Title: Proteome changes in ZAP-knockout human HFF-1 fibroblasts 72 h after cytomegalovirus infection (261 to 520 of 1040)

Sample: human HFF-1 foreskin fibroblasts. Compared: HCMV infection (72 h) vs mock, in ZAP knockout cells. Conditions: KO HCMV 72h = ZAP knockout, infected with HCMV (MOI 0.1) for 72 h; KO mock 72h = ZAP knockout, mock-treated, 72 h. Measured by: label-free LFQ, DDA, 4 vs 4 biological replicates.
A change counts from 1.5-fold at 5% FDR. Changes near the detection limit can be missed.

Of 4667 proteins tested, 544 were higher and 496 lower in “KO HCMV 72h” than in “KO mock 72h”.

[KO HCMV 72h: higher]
Receptor expression-enhancing protein 6 (REEP6): 2.2-fold, 4/4 agree; Chromodomain-helicase-DNA-binding protein 1 (CHD1): 2.2-fold, 4/4 agree; Tryptophan--tRNA ligase, cytoplasmic (WARS1): 2.2-fold, 4/4 agree; Interferon-induced, double-stranded RNA-activated protein kinase (EIF2AK2): 2.2-fold, 4/4 agree; Tapasin (TAPBP): 2.2-fold, 4/4 agree; Glucoside xylosyltransferase 1 (GXYLT1): 2.2-fold, 4/4 agree; Protein HTATIP2 (HTATIP2): 2.2-fold, 4/4 agree; Purine nucleoside phosphorylase (PNP): 2.2-fold, 4/4 agree; rRNA methyltransferase 1, mitochondrial (MRM1): 2.2-fold, 4/4 agree; N-myc-interactor (NMI): 2.1-fold, 4/4 agree; Histone acetyltransferase type B catalytic subunit (HAT1): 2.1-fold, 4/4 agree; Pre-mRNA-splicing factor SYF1 (XAB2): 2.1-fold, 4/4 agree; ORM1-like protein 2 (ORMDL2): 2.1-fold, 4/4 agree; Replication factor C subunit 3 (RFC3): 2.1-fold, 4/4 agree; Peptidyl-tRNA hydrolase 2, mitochondrial (PTRH2): 2.1-fold, 4/4 agree; Vacuolar ATPase assembly protein VMA22 (VMA22): 2.1-fold, 3/3 agree; E3 ubiquitin-protein ligase TRIM21 (TRIM21): 2.1-fold, 4/4 agree; Replication factor C subunit 4 (RFC4): 2.1-fold, 4/4 agree; Derlin-1 (DERL1): 2.1-fold, 4/4 agree; Huntingtin-interacting protein 1-related protein (HIP1R): 2.1-fold, 4/4 agree.
GrpE protein homolog 1, mitochondrial (GRPEL1): 2.1-fold, 4/4 agree; HLA class I histocompatibility antigen, A alpha chain (HLA-A): 2.1-fold, 4/4 agree; TOX high mobility group box family member 4 (TOX4): 2.1-fold, 4/4 agree; Cytosol aminopeptidase (LAP3): 2.1-fold, 4/4 agree; Mitochondrial adenyl nucleotide antiporter SLC25A25 (SLC25A25): 2.1-fold, 4/4 agree; Protein sprouty homolog 4 (SPRY4): 2.1-fold, 3/3 agree; YTH domain-containing family protein 2 (YTHDF2): 2-fold, 4/4 agree; Retinol dehydrogenase 13 (RDH13): 2-fold, 4/4 agree; Proliferating cell nuclear antigen (PCNA): 2-fold, 4/4 agree; Electrogenic aspartate/glutamate antiporter SLC25A13, mitochondrial (SLC25A13): 2-fold, 4/4 agree; Amino acid transporter heavy chain SLC3A2 (SLC3A2): 2-fold, 4/4 agree; Lon protease homolog, mitochondrial (LONP1): 2-fold, 4/4 agree; SWI/SNF complex subunit SMARCC1 (SMARCC1): 2-fold, 4/4 agree; DnaJ homolog subfamily A member 1 (DNAJA1): 2-fold, 4/4 agree; Pericentriolar material 1 protein (PCM1): 2-fold, 4/4 agree; FAST kinase domain-containing protein 2, mitochondrial (FASTKD2): 2-fold, 4/4 agree; Cytochrome c (CYCS): 2-fold, 4/4 agree; Transmembrane protein 33 (TMEM33): 2-fold, 4/4 agree; Replication protein A 32 kDa subunit (RPA2): 2-fold, 4/4 agree; Semaphorin-7A (SEMA7A): 2-fold, 4/4 agree.
DnaJ homolog subfamily C member 16 (DNAJC16): 2-fold, 4/4 agree; Serine/threonine-protein phosphatase 1 regulatory subunit 10 (PPP1R10): 2-fold, 4/4 agree; U3 small nucleolar RNA-associated protein 15 homolog (UTP15): 2-fold, 4/4 agree; Poliovirus receptor (PVR): 2-fold, 4/4 agree; SAFB-like transcription modulator (SLTM): 2-fold, 4/4 agree; Interferon-induced transmembrane protein 3 (IFITM3): 2-fold, 4/4 agree; Galactosylgalactosylxylosylprotein 3-beta-glucuronosyltransferase 3 (B3GAT3): 2-fold, 4/4 agree; Mitochondrial import inner membrane translocase subunit TIM44 (TIMM44): 2-fold, 4/4 agree; Protein MIX23 (MIX23): 2-fold, 4/4 agree; Lysine-specific demethylase 2A (KDM2A): 2-fold, 4/4 agree; Peroxisomal membrane protein PEX13 (PEX13): 2-fold, 4/4 agree; Cyclin-dependent kinase 2 (CDK2): 2-fold, 4/4 agree; Serine/threonine-protein kinase VRK1 (VRK1): 2-fold, 4/4 agree; Nuclear pore complex protein Nup50 (NUP50): 1.9-fold, 4/4 agree; Transcription elongation factor SPT6 (SUPT6H): 1.9-fold, 4/4 agree; Protein ELYS (AHCTF1): 1.9-fold, 4/4 agree; NAD-dependent malic enzyme, mitochondrial (ME2): 1.9-fold, 4/4 agree; WD repeat-containing protein 75 (WDR75): 1.9-fold, 4/4 agree; Zinc phosphodiesterase ELAC protein 2 (ELAC2): 1.9-fold, 4/4 agree; ATP-dependent RNA helicase DDX24 (DDX24): 1.9-fold, 4/4 agree.
DNA-directed RNA polymerase I subunit RPA43 (POLR1F): 1.9-fold, 4/4 agree; A-kinase anchor protein 8-like (AKAP8L): 1.9-fold, 4/4 agree; Phosphatidylinositol 4-phosphate 3-kinase C2 domain-containing subunit alpha (PIK3C2A): 1.9-fold, 4/4 agree; Transcription initiation factor IIB (GTF2B): 1.9-fold, 4/4 agree; DDB1- and CUL4-associated factor 13 (DCAF13): 1.9-fold, 4/4 agree; Intercellular adhesion molecule 1 (ICAM1): 1.9-fold, 4/4 agree; Tudor domain-containing protein 7 (TDRD7): 1.9-fold, 4/4 agree; NPC intracellular cholesterol transporter 1 (NPC1): 1.9-fold, 4/4 agree; Heme oxygenase 2 (HMOX2): 1.9-fold, 4/4 agree; Mitochondrial import inner membrane translocase subunit Tim13 (TIMM13): 1.9-fold, 4/4 agree; Probable ATP-dependent RNA helicase DDX52 (DDX52): 1.9-fold, 4/4 agree; DNA (cytosine-5)-methyltransferase 1 (DNMT1): 1.9-fold, 4/4 agree; Collagen alpha-2(IV) chain (COL4A2): 1.9-fold, 4/4 agree; Replication factor C subunit 2 (RFC2): 1.9-fold, 4/4 agree; Torsin-1B (TOR1B): 1.9-fold, 4/4 agree; Transcription factor MafF (MAFF): 1.9-fold, 4/4 agree; Asparagine synthetase [glutamine-hydrolyzing] (ASNS): 1.9-fold, 4/4 agree; Zinc finger CCCH domain-containing protein 11A (ZC3H11A): 1.9-fold, 4/4 agree; Iron-sulfur clusters transporter ABCB7, mitochondrial (ABCB7): 1.9-fold, 4/4 agree; Dimethyladenosine transferase 1, mitochondrial (TFB1M): 1.9-fold, 4/4 agree.
Large subunit GTPase 1 homolog (LSG1): 1.9-fold, 4/4 agree; Long-chain fatty acid transport protein 4 (SLC27A4): 1.9-fold, 4/4 agree; Lariat debranching enzyme (DBR1): 1.9-fold, 2/2 agree; Protein jagunal homolog 1 (JAGN1): 1.9-fold, 2/2 agree; Transcriptional repressor p66-alpha (GATAD2A): 1.9-fold, 4/4 agree; Protein FAM136A (FAM136A): 1.9-fold, 3/3 agree; Small ribosomal subunit protein bS1m (MRPS28): 1.9-fold, 4/4 agree; Nucleolar protein 14 (NOP14): 1.9-fold, 4/4 agree; Heat shock protein 105 kDa (HSPH1): 1.9-fold, 4/4 agree; 10 kDa heat shock protein, mitochondrial (HSPE1): 1.9-fold, 4/4 agree; Transcription elongation factor SPT5 (SUPT5H): 1.9-fold, 4/4 agree; Superoxide dismutase [Mn], mitochondrial (SOD2): 1.9-fold, 4/4 agree; Calcium load-activated calcium channel (TMCO1): 1.9-fold, 4/4 agree; WD repeat-containing protein 46 (WDR46): 1.9-fold, 4/4 agree; Nucleolar protein 9 (NOP9): 1.8-fold, 4/4 agree; Suppressor of tumorigenicity 7 protein (ST7): 1.8-fold, 4/4 agree; EMILIN-2 (EMILIN2): 1.8-fold, 4/4 agree; Leucine-rich repeat and WD repeat-containing protein 1 (LRWD1): 1.8-fold, 4/4 agree; Acyl-coenzyme A diphosphatase NUDT19 (NUDT19): 1.8-fold, 4/4 agree; Isocitrate dehydrogenase [NAD] subunit beta, mitochondrial (IDH3B): 1.8-fold, 4/4 agree.
Phosphoenolpyruvate carboxykinase [GTP], mitochondrial (PCK2): 1.8-fold, 4/4 agree; Mitochondrial import inner membrane translocase subunit Tim8 B (TIMM8B): 1.8-fold, 3/3 agree; Coagulation factor XIII A chain (F13A1): 1.8-fold, 4/4 agree; Mesencephalic astrocyte-derived neurotrophic factor (MANF): 1.8-fold, 4/4 agree; 60 kDa heat shock protein, mitochondrial (HSPD1): 1.8-fold, 4/4 agree; Elongation factor G, mitochondrial (GFM1): 1.8-fold, 4/4 agree; DNA topoisomerase 1 (TOP1): 1.8-fold, 4/4 agree; Lipid droplet-regulating VLDL assembly factor AUP1 (AUP1): 1.8-fold, 4/4 agree; Bromodomain adjacent to zinc finger domain protein 1A (BAZ1A): 1.8-fold, 4/4 agree; E3 ubiquitin-protein ligase RNF213 (RNF213): 1.8-fold, 4/4 agree; DnaJ homolog subfamily B member 1 (DNAJB1): 1.8-fold, 4/4 agree; Exosome RNA helicase MTR4 (MTREX): 1.8-fold, 4/4 agree; N-acylneuraminate cytidylyltransferase (CMAS): 1.8-fold, 4/4 agree; Small ribosomal subunit protein mS25 (MRPS25): 1.8-fold, 4/4 agree; Transducin beta-like protein 3 (TBL3): 1.8-fold, 4/4 agree; tRNA (adenine(58)-N(1))-methyltransferase non-catalytic subunit TRM6 (TRMT6): 1.8-fold, 4/4 agree; ATP-dependent RNA helicase DHX30 (DHX30): 1.8-fold, 4/4 agree; Transforming acidic coiled-coil-containing protein 1 (TACC1): 1.8-fold, 4/4 agree; Lysophosphatidylcholine acyltransferase 1 (LPCAT1): 1.8-fold, 4/4 agree; U3 small nucleolar RNA-associated protein 18 homolog (UTP18): 1.8-fold, 4/4 agree.
Gem-associated protein 4 (GEMIN4): 1.8-fold, 4/4 agree; Tyrosine--tRNA ligase, mitochondrial (YARS2): 1.8-fold, 4/4 agree; Deoxynucleotidyltransferase terminal-interacting protein 2 (DNTTIP2): 1.8-fold, 4/4 agree; Mitofusin-1 (MFN1): 1.8-fold, 4/4 agree; Transmembrane protein 205 (TMEM205): 1.8-fold, 4/4 agree; Protein sel-1 homolog 1 (SEL1L): 1.8-fold, 4/4 agree; tRNA methyltransferase 10 homolog C (TRMT10C): 1.8-fold, 4/4 agree; Bcl-2-like protein 13 (BCL2L13): 1.8-fold, 4/4 agree; Small ribosomal subunit protein bS6m (MRPS6): 1.8-fold, 4/4 agree; Mediator of RNA polymerase II transcription subunit 25 (MED25): 1.8-fold, 4/4 agree.

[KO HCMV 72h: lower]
Receptor-type tyrosine-protein phosphatase mu (PTPRM): 2.4-fold, 2/2 agree; Epsilon-sarcoglycan (SGCE): 2.4-fold, 4/4 agree; Inactive tyrosine-protein kinase 7 (PTK7): 2.4-fold, 4/4 agree; Tensin-3 (TNS3): 2.4-fold, 4/4 agree; Retrotransposon Gag-like protein 8C (RTL8C/RTL8A): 2.4-fold, 4/4 agree; Frizzled-7 (FZD7): 2.3-fold, 2/2 agree; Syncoilin (SYNC): 2.3-fold, 3/3 agree; Zyxin (ZYX): 2.3-fold, 4/4 agree; EH domain-containing protein 3 (EHD3): 2.3-fold, 4/4 agree; Obscurin-like protein 1 (OBSL1): 2.3-fold, 4/4 agree; Plasma membrane calcium-transporting ATPase 4 (ATP2B4): 2.3-fold, 4/4 agree; Putative hydrolase DDAH2 (DDAH2): 2.3-fold, 4/4 agree; Probable E3 ubiquitin-protein ligase HERC4 (HERC4): 2.3-fold, 4/4 agree.
Calponin-2 (CNN2): 2.3-fold, 4/4 agree; NudC domain-containing protein 3 (NUDCD3): 2.3-fold, 2/2 agree; Cadherin-11 (CDH11): 2.2-fold, 4/4 agree; Erbin (ERBIN): 2.2-fold, 4/4 agree; UBX domain-containing protein 6 (UBXN6): 2.2-fold, 4/4 agree; Pre-B-cell leukemia transcription factor 1 (PBX1): 2.2-fold, 3/3 agree; Parathymosin (PTMS): 2.2-fold, 4/4 agree; Alpha-adducin (ADD1): 2.2-fold, 4/4 agree; Vasorin (VASN): 2.2-fold, 4/4 agree; EH domain-binding protein 1 (EHBP1): 2.2-fold, 4/4 agree; Cysteine and glycine-rich protein 1 (CSRP1): 2.2-fold, 4/4 agree; Protein Wnt-5a (WNT5A): 2.2-fold, 2/2 agree; Ribonuclease P protein subunit p25 (RPP25): 2.2-fold, 4/4 agree.
G-protein coupled receptor 176 (GPR176): 2.2-fold, 2/2 agree; Golgi apparatus protein 1 (GLG1): 2.2-fold, 4/4 agree; PDZ and LIM domain protein 7 (PDLIM7): 2.2-fold, 4/4 agree; Nucleoredoxin (NXN): 2.2-fold, 4/4 agree; Glycylpeptide N-tetradecanoyltransferase 2 (NMT2): 2.2-fold, 2/2 agree; CBP80/20-dependent translation initiation factor (CTIF): 2.2-fold, 4/4 agree; PDZ and LIM domain protein 2 (PDLIM2): 2.2-fold, 4/4 agree; Beta-sarcoglycan (SGCB): 2.1-fold, 3/3 agree; Small EDRK-rich factor 2 (SERF2): 2.1-fold, 2/2 agree; Tetratricopeptide repeat protein 39C (TTC39C): 2.1-fold, 4/4 agree; CD109 antigen (CD109): 2.1-fold, 4/4 agree; Transcription elongation factor A protein-like 3 (TCEAL3/TCEAL5): 2.1-fold, 4/4 agree; Serine protease HTRA1 (HTRA1): 2.1-fold, 4/4 agree.
Ras GTPase-activating-like protein IQGAP3 (IQGAP3): 2.1-fold, 4/4 agree; Histone H1.3 (H1-3): 2.1-fold, 4/4 agree; SURP and G-patch domain-containing protein 2 (SUGP2): 2.1-fold, 4/4 agree; Matrix remodeling-associated protein 8 (MXRA8): 2.1-fold, 4/4 agree; Vinculin (VCL): 2.1-fold, 4/4 agree; Nicotinamide N-methyltransferase (NNMT): 2.1-fold, 4/4 agree; Translocating chain-associated membrane protein 2 (TRAM2): 2.1-fold, 4/4 agree; Ephrin type-A receptor 4 (EPHA4): 2.1-fold, 2/2 agree; Latent-transforming growth factor beta-binding protein 1 (LTBP1): 2.1-fold, 2/2 agree; DnaJ homolog subfamily B member 4 (DNAJB4): 2.1-fold, 4/4 agree; Zinc finger CCCH domain-containing protein 7B (ZC3H7B): 2.1-fold, 4/4 agree; Fibrillin-1 (FBN1): 2.1-fold, 4/4 agree; Cdc42 effector protein 1 (CDC42EP1): 2.1-fold, 4/4 agree.
Acireductone dioxygenase (ADI1): 2.1-fold, 4/4 agree; Cdc42 effector protein 3 (CDC42EP3): 2.1-fold, 2/2 agree; Ganglioside GM2 activator (GM2A): 2.1-fold, 4/4 agree; PDZ and LIM domain protein 4 (PDLIM4): 2.1-fold, 4/4 agree; Polypeptide N-acetylgalactosaminyltransferase 5 (GALNT5): 2.1-fold, 4/4 agree; Uveal autoantigen with coiled-coil domains and ankyrin repeats (UACA): 2.1-fold, 4/4 agree; Nidogen-2 (NID2): 2.1-fold, 4/4 agree; Epidermal growth factor receptor kinase substrate 8 (EPS8): 2.1-fold, 4/4 agree; Cysteine and glycine-rich protein 2 (CSRP2): 2.1-fold, 4/4 agree; Formin-2 (FMN2): 2.1-fold, 3/3 agree; Receptor-type tyrosine-protein phosphatase S (PTPRS): 2.1-fold, 2/2 agree; Serine/threonine-protein kinase Nek7 (NEK7): 2.1-fold, 4/4 agree; Pleckstrin homology-like domain family B member 2 (PHLDB2): 2-fold, 4/4 agree.
Cullin-7 (CUL7): 2-fold, 4/4 agree; Inositol polyphosphate 4-phosphatase type II (INPP4B): 2-fold, 4/4 agree; Fibronectin (FN1): 2-fold, 4/4 agree; Rho GTPase-activating protein 29 (ARHGAP29): 2-fold, 4/4 agree; Tropomyosin alpha-4 chain (TPM4): 2-fold, 4/4 agree; LIM domain only protein 7 (LMO7): 2-fold, 4/4 agree; Coiled-coil domain-containing protein 80 (CCDC80): 2-fold, 3/3 agree; Methanethiol oxidase (SELENBP1): 2-fold, 4/4 agree; LIM and calponin homology domains-containing protein 1 (LIMCH1): 2-fold, 2/2 agree; Neuronal growth regulator 1 (NEGR1): 2-fold, 2/2 agree; Cytohesin-3 (CYTH3): 2-fold, 3/3 agree; Tripartite motif-containing protein 5 (TRIM5): 2-fold, 4/4 agree; Tubulin-specific chaperone C (TBCC): 2-fold, 4/4 agree.
Basement membrane-specific heparan sulfate proteoglycan core protein (HSPG2): 2-fold, 4/4 agree; Lysosomal acid lipase/cholesteryl ester hydrolase (LIPA): 2-fold, 4/4 agree; 26S proteasome non-ATPase regulatory subunit 10 (PSMD10): 2-fold, 4/4 agree; Protocadherin Fat 1 (FAT1): 2-fold, 4/4 agree; Pseudouridine-5'-phosphatase (PUDP): 2-fold, 4/4 agree; Glucose-6-phosphate 1-dehydrogenase (G6PD): 2-fold, 4/4 agree; Neuroblast differentiation-associated protein AHNAK (AHNAK): 2-fold, 4/4 agree; Microtubule-associated protein 1A (MAP1A): 2-fold, 4/4 agree; Ras-related protein Rap-2b (RAP2B): 2-fold, 4/4 agree; Scinderin (SCIN): 2-fold, 4/4 agree; cAMP-dependent protein kinase type II-beta regulatory subunit (PRKAR2B): 2-fold, 4/4 agree; Receptor-type tyrosine-protein phosphatase gamma (PTPRG): 1.9-fold, 3/3 agree; Monocarboxylate transporter 8 (SLC16A2): 1.9-fold, 4/4 agree.
Histone-lysine N-methyltransferase SETD7 (SETD7): 1.9-fold, 2/2 agree; Plexin-B2 (PLXNB2): 1.9-fold, 4/4 agree; Formin-binding protein 1 (FNBP1): 1.9-fold, 2/2 agree; Peptidyl-glycine alpha-amidating monooxygenase (PAM): 1.9-fold, 4/4 agree; RNA-binding protein with multiple splicing (RBPMS): 1.9-fold, 4/4 agree; Laminin subunit alpha-4 (LAMA4): 1.9-fold, 4/4 agree; Phosphofurin acidic cluster sorting protein 1 (PACS1): 1.9-fold, 4/4 agree; Peroxiredoxin-6 (PRDX6): 1.9-fold, 4/4 agree; Destrin (DSTN): 1.9-fold, 4/4 agree; Filamin A-interacting protein 1-like (FILIP1L): 1.9-fold, 4/4 agree; Alpha-parvin (PARVA): 1.9-fold, 4/4 agree; Rho GTPase-activating protein 18 (ARHGAP18): 1.9-fold, 4/4 agree; Prolyl 4-hydroxylase subunit alpha-2 (P4HA2): 1.9-fold, 4/4 agree.
Dihydropyrimidinase-related protein 2 (DPYSL2): 1.9-fold, 4/4 agree; Mothers against decapentaplegic homolog 4 (SMAD4): 1.9-fold, 2/2 agree; Pleckstrin homology-like domain family B member 1 (PHLDB1): 1.9-fold, 4/4 agree; CD81 antigen (CD81): 1.9-fold, 4/4 agree; NAD(P)H dehydrogenase [quinone] 1 (NQO1): 1.9-fold, 4/4 agree; Tax1-binding protein 3 (TAX1BP3): 1.9-fold, 4/4 agree; Inactive tyrosine-protein kinase PEAK1 (PEAK1): 1.9-fold, 4/4 agree; SH3 domain-binding glutamic acid-rich-like protein 3 (SH3BGRL3): 1.9-fold, 4/4 agree; CD166 antigen (ALCAM): 1.9-fold, 4/4 agree; Protein phosphatase 1 regulatory subunit 14B (PPP1R14B): 1.9-fold, 2/2 agree; 14 kDa phosphohistidine phosphatase (PHPT1): 1.9-fold, 4/4 agree; Aminoacylase-1 (ACY1): 1.9-fold, 3/3 agree; Synaptopodin (SYNPO): 1.9-fold, 4/4 agree.
Actin, alpha cardiac muscle 1 (ACTC1/ACTA1): 1.9-fold, 4/4 agree; Gasdermin-E (GSDME): 1.9-fold, 4/4 agree; Thymosin beta-10 (TMSB10): 1.9-fold, 4/4 agree; 1-phosphatidylinositol 4,5-bisphosphate phosphodiesterase delta-3 (PLCD3): 1.9-fold, 3/3 agree; Superkiller complex protein 3 (SKIC3): 1.9-fold, 4/4 agree; Gelsolin (GSN): 1.9-fold, 4/4 agree; Fascin (FSCN1): 1.9-fold, 4/4 agree; DNA dC->dU-editing enzyme APOBEC-3C (APOBEC3C): 1.9-fold, 4/4 agree; Vinexin (SORBS3): 1.9-fold, 4/4 agree; Overexpressed in colon carcinoma 1 protein (OCC1): 1.9-fold, 4/4 agree; Ribosome quality control complex subunit NEMF (NEMF): 1.9-fold, 4/4 agree; Thy-1 membrane glycoprotein (THY1): 1.9-fold, 4/4 agree; Carboxymethylenebutenolidase homolog (CMBL): 1.9-fold, 4/4 agree.